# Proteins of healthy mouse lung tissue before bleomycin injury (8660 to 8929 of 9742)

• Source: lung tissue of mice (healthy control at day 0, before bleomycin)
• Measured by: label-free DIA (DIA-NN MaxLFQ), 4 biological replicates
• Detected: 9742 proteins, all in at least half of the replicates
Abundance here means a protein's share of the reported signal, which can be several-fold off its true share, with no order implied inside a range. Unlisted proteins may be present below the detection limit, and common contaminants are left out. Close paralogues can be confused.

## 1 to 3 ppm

| Gene name | Accession | Protein |
| --- | --- | --- |
| 1700030K09Rik | E9Q7C0 | RIKEN cDNA 1700030K09 gene |
| Aagab | Q8R2R3 | Alpha- and gamma-adaptin-binding protein p34 |
| Abcb1b | P06795 | ATP-dependent translocase ABCB1 |
| Abcc10 | Q8R4P9 | ATP-binding cassette sub-family C member 10 |
| Acap1 | Q8K2H4 | Arf-GAP with coiled-coil, ANK repeat and PH domain-containing protein 1 |
| Acap3 | Q3UH98 | Arf-GAP with coiled-coil, ANK repeat and PH domain-containing protein |
| Acd | Q5EE38 | Adrenocortical dysplasia protein |
| Adat3 | Q6PAT0 | Probable inactive tRNA-specific adenosine deaminase-like protein 3 |
| Adnp2 | Q8CHC8 | Activity-dependent neuroprotector homeobox protein 2 |
| Aff1 | O88573 | AF4/FMR2 family member 1 |
| Amn1 | B8JKV0 | Protein AMN1 homolog |
| Anapc16 | Q9CPV2 | Anaphase-promoting complex subunit 16 |
| Ankrd10 | Q99LW0 | Ankyrin repeat domain-containing protein 10 |
| Ankrd52 | Q8BTI7 | Serine/threonine-protein phosphatase 6 regulatory ankyrin repeat subunit C |
| Ankrd54 | Q91WK7 | Ankyrin repeat domain-containing protein 54 |
| Ankrd65 | F6YK91 | Ankyrin repeat domain 65 |
| Ap2s1 | P62743 | AP-2 complex subunit sigma |
| Apobec3 | Q99J72 | DNA dC->dU-editing enzyme APOBEC-3 |
| Arid3a | Q62431 | AT-rich interactive domain-containing protein 3A |
| Arl1 | P61211 | ADP-ribosylation factor-like protein 1 |
| Armcx4 | E9PWM3 | Armadillo repeat containing, X-linked 4 |
| Arsg | Q3TYD4 | Arylsulfatase G |
| Atg101 | Q9D8Z6 | Autophagy-related protein 101 |
| Atg4a | Q8C9S8 | Cysteine protease ATG4A |
| Atp13a2 | Q9CTG6 | Polyamine-transporting ATPase 13A2 |
| Atpsckmt | Q9D1Z3 | ATP synthase subunit C lysine N-methyltransferase |
| Bach1 | P97302 | Transcription regulator protein BACH1 |
| Bcl2l11 | O54918 | Bcl-2-like protein 11 |
| Bcl9 | Q9D219 | B-cell CLL/lymphoma 9 protein |
| Bend3 | Q6PAL0 | BEN domain-containing protein 3 |
| Bin3 | Q9JI08 | Bridging integrator 3 |
| Brwd1 | Q921C3 | Bromodomain and WD repeat-containing protein 1 |
| C1rl | Q3UZ09 | Complement C1r subcomponent-like protein |
| Cacnb3 | P54285 | Voltage-dependent L-type calcium channel subunit beta-3 |
| Calr4 | G5CPP0 | Calreticulin |
| Cbx4 | O55187 | E3 SUMO-protein ligase CBX4 |
| Ccdc117 | Q6PB51 | Coiled-coil domain-containing protein 117 |
| Ccdc160 | Q3UYG1 | Coiled-coil domain-containing protein 160 |
| Ccdc80 | Q8R2G6 | Coiled-coil domain-containing protein 80 |
| Ccnd3 | P30282 | G1/S-specific cyclin-D3 |
| Cd180 | Q62192 | CD180 antigen |
| Cd3d | P04235 | T-cell surface glycoprotein CD3 delta chain |
| Cdc14a | Q6GQT0 | Dual specificity protein phosphatase CDC14A |
| Cdhr3 | Q8BL00 | Cadherin-related family member 3 |
| Cdk20 | Q9JHU3 | Cyclin-dependent kinase 20 |
| Celsr2 | Q9R0M0 | Cadherin EGF LAG seven-pass G-type receptor 2 |
| Cfap210 | A0JLY1 | Cilia- and flagella- associated protein 210 |
| Cfap53 | Q9D439 | Cilia- and flagella-associated protein 53 |
| Cfap54 | Q8C6S9 | Cilia- and flagella-associated protein 54 |
| Cfap61 | Q8CEL2 | Cilia- and flagella-associated protein 61 |
| Cfap74 | Q3UY96 | Cilia- and flagella-associated protein 74 |
| Clasrp | Q8CFC7 | CLK4-associating serine/arginine rich protein |
| Clcn5 | Q9WVD4 | H(+)/Cl(-) exchange transporter 5 |
| Coro6 | Q920M5 | Coronin-6 |
| Cpe | Q00493 | Carboxypeptidase E |
| Ctdsp2 | Q8BX07 | Carboxy-terminal domain RNA polymerase II polypeptide A small phosphatase 2 |
| Cwf19l2 | Q8BG79 | CWF19-like protein 2 |
| Cyp2j9 | Q924D1 | Cytochrome P450 CYP2J9 |
| Cyp7b1 | Q60991 | Cytochrome P450 7B1 |
| Cys1 | A0A0R4J216 | Cystin 1 |
| D17H6S56E-5 | P97406 | Envelope protein |
| Daxx | O35613 | Death domain-associated protein 6 |
| Ddo | Q922Z0 | D-aspartate oxidase |
| Ddx28 | Q9CWT6 | Probable ATP-dependent RNA helicase DDX28 |
| Ddx59 | Q9DBN9 | Probable ATP-dependent RNA helicase DDX59 |
| Dedd | Q9Z1L3 | Death effector domain-containing protein |
| Dhrsx | Q8VBZ0 | Polyprenol dehydrogenase |
| Dnajc14 | Q921R4 | DnaJ homolog subfamily C member 14 |
| Dnajc15 | Q78YY6 | DnaJ homolog subfamily C member 15 |
| Dnajc28 | Q8VCE1 | DnaJ homolog subfamily C member 28 |
| Drc1 | Q3USS3 | Dynein regulatory complex protein 1 |
| Dusp22 | Q99N11 | Dual specificity protein phosphatase 22 |
| Dzip1 | Q8BMD2 | Cilium assembly protein DZIP1 |
| Epc1 | Q8C9X6 | Enhancer of polycomb homolog 1 |
| Esco1 | Q69Z69 | N-acetyltransferase ESCO1 |
| Ezh2 | Q61188 | Histone-lysine N-methyltransferase EZH2 |
| Fabp2 | P55050 | Fatty acid-binding protein, intestinal |
| Fam117a | Q7TNF9 | Protein FAM117A |
| Fam133b | Q9CVI2 | Protein FAM133B |
| Fam174a | Q9D3L0 | Membrane protein FAM174A |
| Fank1 | Q9DAM9 | Fibronectin type 3 and ankyrin repeat domains 1 protein |
| Fastkd5 | Q7TMV3 | FAST kinase domain-containing protein 5, mitochondrial |
| Fat3 | Q8BNA6 | Protocadherin Fat 3 |
| Fbxo25 | Q9D2Y6 | F-box only protein 25 |
| Fdxacb1 | Q3UY23 | Ferredoxin-fold anticodon-binding domain-containing protein 1 homolog |
| Fgd6 | Q69ZL1 | FYVE, RhoGEF and PH domain-containing protein 6 |
| Fgfr4 | Q03142 | Fibroblast growth factor receptor 4 |
| Foxj2 | Q9ES18 | Forkhead box protein J2 |
| Gas8 | Q60779 | Dynein regulatory complex subunit 4 |
| Gnb1l | Q9EQ15 | Guanine nucleotide-binding protein subunit beta-like protein 1 |
| Gnpnat1 | Q9JK38 | Glucosamine 6-phosphate N-acetyltransferase |
| Gpr89 | Q8BS95 | Golgi pH regulator |
| Gramd2a | Q3V3G7 | GRAM domain-containing protein 2A |
| Gria1 | P23818 | Glutamate receptor 1 |
| Gtf2e2 | Q9D902 | General transcription factor IIE subunit 2 |
| Gtf2h4 | O70422 | General transcription factor IIH subunit 4 |
| Gtpbp6 | Q3U6U5 | Putative GTP-binding protein 6 |
| Gvin-ps5 | Q9D303 | Interferon-induced very large GTPase 1 |
| H1-6 | Q07133 | Histone H1t |
| Hacd1 | Q9QY80 | Very-long-chain (3R)-3-hydroxyacyl-CoA dehydratase 1 |
| Haghl | Q9DB32 | Hydroxyacylglutathione hydrolase-like protein |
| Haus3 | Q8QZX2 | HAUS augmin-like complex subunit 3 |
| Havcr2 | Q8VIM0 | Hepatitis A virus cellular receptor 2 homolog |
| Hhip | Q7TN16 | Hedgehog-interacting protein |
| Ice2 | Q3UZ18 | Little elongation complex subunit 2 |
| Ift43 | Q9DA69 | Intraflagellar transport protein 43 homolog |
| Ift46 | Q9DB07 | Intraflagellar transport protein 46 homolog |
| Igf2bp1 | O88477 | Insulin-like growth factor 2 mRNA-binding protein 1 |
| Il10rb | Q61190 | Interleukin-10 receptor subunit beta |
| Ing3 | Q8VEK6 | Inhibitor of growth protein 3 |
| Inpp5e | Q9JII1 | Phosphatidylinositol polyphosphate 5-phosphatase type IV |
| Invs | O89019 | Inversin |
| Irf7 | P70434 | Interferon regulatory factor 7 |
| Itgb7 | P26011 | Integrin beta-7 |
| Jhy | E9Q793 | Jhy protein |
| Kat14 | Q8CID0 | Cysteine-rich protein 2-binding protein |
| Kctd18 | E0CZ26 | Potassium channel tetramerisation domain containing 18 |
| Kif11 | Q6P9P6 | Kinesin-like protein KIF11 |
| Kif26a | Q52KG5 | Kinesin-like protein KIF26A |
| Kif9 | Q9WV04 | Kinesin-like protein KIF9 |
| Kifc5b | E9PUA5 | Kinesin-like protein |
| Klhdc8b | Q9D2D9 | Kelch domain-containing protein 8B |
| Klhl18 | E9Q4F2 | Kelch-like protein 18 |
| Klhl20 | Q8VCK5 | Kelch-like protein 20 |
| Kntc1 | Q8C3Y4 | Kinetochore-associated protein 1 |
| Large1 | Q9Z1M7 | Xylosyl- and glucuronyltransferase LARGE1 |
| Lpcat4 | Q6NVG1 | Lysophospholipid acyltransferase LPCAT4 |
| Ltv1 | Q6NSQ7 | Protein LTV1 homolog |
| Ly9 | Q01965 | T-lymphocyte surface antigen Ly-9 |
| Lyz1 | P17897 | Lysozyme C-1 |
| Lzts1 | P60853 | Leucine zipper putative tumor suppressor 1 |
| Maz | A0A0U1RNL9 | MYC-associated zinc finger protein (purine-binding transcription factor) |
| Mcpt8 | P43430 | Mast cell protease 8 |
| Meltf | Q9R0R1 | Melanotransferrin |
| Mmp11 | Q02853 | Stromelysin-3 |
| Mmp15 | O54732 | Matrix metalloproteinase-15 |
| Mrps16 | Q9CPX7 | Small ribosomal subunit protein bS16m |
| Msh3 | P13705 | DNA mismatch repair protein Msh3 |
| mt-Nd2 | P03893 | NADH-ubiquinone oxidoreductase chain 2 |
| Muc4 | Q8JZM8 | Mucin-4 |
| Myl6b | Q8CI43 | Myosin light chain 6B |
| Myo3a | Q8K3H5 | Myosin-IIIa |
| Myoz1 | Q9JK37 | Myozenin-1 |
| N4bp2 | F8VQG7 | NEDD4 binding protein 2 |
| Ncapd3 | Q6ZQK0 | Condensin-2 complex subunit D3 |
| Nccrp1 | G3X9C2 | F-box only protein 50 |
| Ncs1 | Q8BNY6 | Neuronal calcium sensor 1 |
| Nefh | P19246 | Neurofilament heavy polypeptide |
| Nfatc3 | P97305 | Nuclear factor of activated T-cells, cytoplasmic 3 |
| Nfkbib | Q60778 | NF-kappa-B inhibitor beta |
| Nhs | B1AV60 | NHS actin remodeling regulator |
| Nol3 | Q9D1X0 | Nucleolar protein 3 |
| Nom1 | Q3UFM5 | Nucleolar MIF4G domain-containing protein 1 |
| Nphp3 | Q7TNH6 | Nephrocystin-3 |
| Nras | P08556 | GTPase NRas |
| Nudt7 | Q99P30 | Peroxisomal coenzyme A diphosphatase NUDT7 |
| Nxt2 | Q3UNA4 | NTF2-related export protein 2 |
| Ogdhl | B2RXT3 | oxoglutarate dehydrogenase (succinyl-transferring) |
| Olfr1223 | A0A1L1SU13 | Olfactory receptor |
| Olr1 | Q9EQ09 | Oxidized low-density lipoprotein receptor 1 |
| Orai3 | Q6P8G8 | Protein orai-3 |
| Orc4 | O88708 | Origin recognition complex subunit 4 |
| Otud5 | Q3U2S4 | OTU domain-containing protein 5 |
| Oxnad1 | Q8VE38 | Oxidoreductase NAD-binding domain-containing protein 1 |
| P2rx1 | P51576 | P2X purinoceptor 1 |
| Pacsin1 | Q61644 | Protein kinase C and casein kinase substrate in neurons protein 1 |
| Palm3 | A2TJV2 | Paralemmin-3 |
| Patz1 | Q5NBY9 | POZ (BTB) and AT hook-containing zinc finger 1 |
| Pcdhb17 | Q91VD8 | MKIAA1621 protein |
| Pde3b | Q61409 | cGMP-inhibited 3',5'-cyclic phosphodiesterase 3B |
| Pde4a | O89084 | 3',5'-cyclic-AMP phosphodiesterase 4A |
| Pde9a | O70628 | High affinity cGMP-specific 3',5'-cyclic phosphodiesterase 9A |
| Pdxp | P60487 | Chronophin |
| Pdzk1ip1 | Q9CQH0 | PDZK1-interacting protein 1 |
| Per1 | O35973 | Period circadian protein homolog 1 |
| Pex26 | Q8BGI5 | Peroxisome assembly protein 26 |
| Pgr | Q00175 | Progesterone receptor |
| Pik3c2b | E9QAN8 | Phosphatidylinositol-4-phosphate 3-kinase catalytic subunit type 2 beta |
| Pla1a | Q8VI78 | Phospholipase A1 member A |
| Plekhg2 | Q6KAU7 | Pleckstrin homology domain-containing family G member 2 |
| Polr3h | Q9D2C6 | DNA-directed RNA polymerase III subunit RPC8 |
| Pomt2 | Q8BGQ4 | Protein O-mannosyl-transferase 2 |
| Pot1b | A0A3B2WCZ2 | Protection of telomeres protein 1 |
| Ppm1k | Q8BXN7 | Protein phosphatase Mn(2+)-dependent 1K |
| Pram1 | Q6BCL1 | PML-RARA-regulated adapter molecule 1 |
| Prkab1 | Q9R078 | 5'-AMP-activated protein kinase subunit beta-1 |
| Prr5l | A2AVJ5 | Proline-rich protein 5-like |
| Prrx1 | P63013 | Paired mesoderm homeobox protein 1 |
| Pxmp2 | D6REH1 | Peroxisomal membrane protein 2 |
| R3hdm2 | Q80TM6 | R3H domain-containing protein 2 |
| Rab15 | Q8K386 | Ras-related protein Rab-15 |
| Rasef | Q5RI75 | Ras and EF-hand domain-containing protein homolog |
| Rassf5 | Q5EBH1 | Ras association domain-containing protein 5 |
| Raver2 | Q7TPD6 | Ribonucleoprotein PTB-binding 2 |
| Rgs22 | G3UYX5 | Regulator of G-protein signaling 22 |
| Ripor2 | Q80U16 | Rho family-interacting cell polarization regulator 2 |
| Rnf135 | Q9CWS1 | E3 ubiquitin-protein ligase RNF135 |
| Rnf169 | E9Q7F2 | E3 ubiquitin-protein ligase RNF169 |
| Rpl7l1 | Q9D8M4 | Large ribosomal subunit protein uL30-like 1 |
| Rpusd4 | Q9CWX4 | Pseudouridylate synthase RPUSD4, mitochondrial |
| Rrad | O88667 | GTP-binding protein RAD |
| Sdc2 | P43407 | Syndecan-2 |
| Sdccag8 | Q80UF4 | Serologically defined colon cancer antigen 8 homolog |
| Sh2d1a | O88890 | SH2 domain-containing protein 1A |
| Sh3bp5 | Q9Z131 | SH3 domain-binding protein 5 |
| Slc25a28 | Q8R0Z5 | Mitoferrin-2 |
| Slc2a4 | P14142 | Solute carrier family 2, facilitated glucose transporter member 4 |
| Slc30a6 | Q8BJM5 | Zinc transporter 6 |
| Slc38a2 | Q8CFE6 | Sodium-coupled neutral amino acid symporter 2 |
| Smarcd3 | Q6P9Z1 | SWI/SNF-related matrix-associated actin-dependent regulator of chromatin subfamily D member 3 |
| Smn1 | P97801 | Survival motor neuron protein |
| Sned1 | Q70E20 | Sushi, nidogen and EGF-like domain-containing protein 1 |
| Spata13 | Q5DU57 | Spermatogenesis-associated protein 13 |
| Sqle | P52019 | Squalene monooxygenase |
| Srebf2 | Q3U1N2 | Sterol regulatory element-binding protein 2 |
| St6gal1 | Q64685 | Beta-galactoside alpha-2,6-sialyltransferase 1 |
| Stap1 | Q9JM90 | Signal-transducing adaptor protein 1 |
| Steap2 | Q8BWB6 | Metalloreductase STEAP2 |
| Stk33 | Q924X7 | Serine/threonine-protein kinase 33 |
| Stmn2 | P55821 | Stathmin-2 |
| Sugp2 | Q8CH09 | SURP and G-patch domain-containing protein 2 |
| Supt20h | Q7TT00 | Transcription factor SPT20 homolog |
| Tab2 | Q99K90 | TGF-beta-activated kinase 1 and MAP3K7-binding protein 2 |
| Taf10 | Q8K0H5 | Transcription initiation factor TFIID subunit 10 |
| Tasp1 | Q8R1G1 | Threonine aspartase 1 |
| TCAIM | Q66JZ4 | T-cell activation inhibitor, mitochondrial |
| Tdp2 | Q9JJX7 | Tyrosyl-DNA phosphodiesterase 2 |
| Tgfb3 | P17125 | Transforming growth factor beta-3 proprotein |
| Thumpd2 | Q9CZB3 | U6 snRNA (guanine-N(2))-methyltransferase THUMPD2 |
| Timm8b | P62077 | Mitochondrial import inner membrane translocase subunit Tim8 B |
| Tmc8 | Q7TN58 | Transmembrane channel-like protein 8 |
| Tmem120a | Q8C1E7 | Transmembrane protein 120A |
| Tmem71 | Q149F5 | Transmembrane protein 71 |
| Tmem79 | Q9D709 | Transmembrane protein 79 |
| Tmtc2 | Q56A06 | Protein O-mannosyl-transferase TMTC2 |
| Tnfsf13b | Q9WU72 | Tumor necrosis factor ligand superfamily member 13B |
| Tnk2 | O54967 | Activated CDC42 kinase 1 |
| Tnnt1 | O88346 | Troponin T, slow skeletal muscle |
| Topors | Q80Z37 | E3 ubiquitin-protein ligase Topors |
| Tpst1 | O70281 | Protein-tyrosine sulfotransferase 1 |
| Tpst2 | O88856 | Protein-tyrosine sulfotransferase 2 |
| Trak1 | Q6PD31 | Trafficking kinesin-binding protein 1 |
| Trdmt1 | O55055 | tRNA (cytosine(38)-C(5))-methyltransferase |
| Trim11 | Q99PQ2 | E3 ubiquitin-protein ligase TRIM11 |
| Trim13 | Q9CYB0 | E3 ubiquitin-protein ligase TRIM13 |
| Trim7 | Q923T7 | E3 ubiquitin-protein ligase TRIM7 |
| Ttpal | Q9D3D0 | Alpha-tocopherol transfer protein-like |
| Ubn1 | Q4G0F8 | Ubinuclein-1 |
| Ucp3 | P56501 | Putative mitochondrial transporter UCP3 |
| Usp35 | M0QWN7 | ubiquitinyl hydrolase 1 |
| Uvssa | Q9D479 | UV-stimulated scaffold protein A |
| Uxt | Q9WTZ0 | Protein UXT |
| Vcpkmt | Q8C436 | Protein N-lysine methyltransferase METTL21D |
| Vgll4 | Q80V24 | Transcription cofactor vestigial-like protein 4 |
| Vps26c | O35075 | Vacuolar protein sorting-associated protein 26C |
| Vwa3b | A0A571BEM6 | von Willebrand factor A domain containing 3B |
| Wfdc2 | Q9DAU7 | WAP four-disulfide core domain protein 2 |
| Yaf2 | Q99LW6 | YY1-associated factor 2 |
| Zbed6 | D2EAC2 | Zinc finger BED domain-containing protein 6 |
| Zc3h8 | Q9JJ48 | Zinc finger CCCH domain-containing protein 8 |
| Zdhhc18 | Q5Y5T2 | Palmitoyltransferase ZDHHC18 |
| Zdhhc3 | Q8R173 | Palmitoyltransferase ZDHHC3 |
| Zfp57 | Q8C6P8 | Zinc finger protein 57 |
| Zfp809 | G3X9G7 | Zinc finger protein 809 |
| Znf24 | Q91VN1 | Zinc finger protein 24 |
| Znf330 | Q922H9 | Zinc finger protein 330 |
| Znf704 | Q9ERQ3 | Zinc finger protein 704 |
| Znhit6 | Q3UFB2 | Box C/D snoRNA protein 1 |
| Zscan26 | Q5RJ54 | Zinc finger and SCAN domain-containing protein 26 |
| Zwint | Q9CQU5 | Outer kinetochore KNL1 complex subunit ZWINT |